# dpy-28 Condensin complex subunit 1, Caenorhabditis elegans

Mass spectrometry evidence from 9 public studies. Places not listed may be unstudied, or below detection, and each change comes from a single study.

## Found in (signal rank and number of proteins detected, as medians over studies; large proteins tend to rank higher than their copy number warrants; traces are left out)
• whole animal  rank 2200 of 6000 (1 study)
• young adult  rank 2800 of 5200 (2 studies)
• L4 larva  rank 3100 of 6000 (1 study)

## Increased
• day 6 vs day 0, wild type, in insoluble protein aggregates from Caenorhabditis elegans: 4.6× (n=3)
• ufd-3 mutant vs wild type, in whole Caenorhabditis elegans worms: 2× (n=3)
• day 15 vs day 1 of adulthood, wild type, in whole adult C. elegans worms: 3× (n=4)
• ncl-1 RNAi vs control RNAi at adult day 2, in whole adult Caenorhabditis elegans worms fed E. coli HT115: 1.6× (n=5)
• adult day 12 vs adult day 2, both control RNAi, in whole adult Caenorhabditis elegans worms fed E. coli HT115: 1.8× (n=5)

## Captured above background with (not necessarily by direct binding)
• Sip1 pull-down vs pre-immune serum control, at 20 °C, in antiserum co-immunoprecipitations from lysate of mixed-stage Caenorhabditis elegans worms: quantified only in Sip1 20 °C (n=3)
• Hsp16.2 pull-down vs pre-immune serum control, at 20 °C, in antiserum co-immunoprecipitations from lysate of mixed-stage Caenorhabditis elegans worms: quantified only in Hsp16.2 20 °C (n=3)
• SUTU-7::TurboID pull-down vs rab-3 promoter TurboID control pull-down, in streptavidin pull-downs from whole-worm lysates of Caenorhabditis elegans: 8.1× (n=3)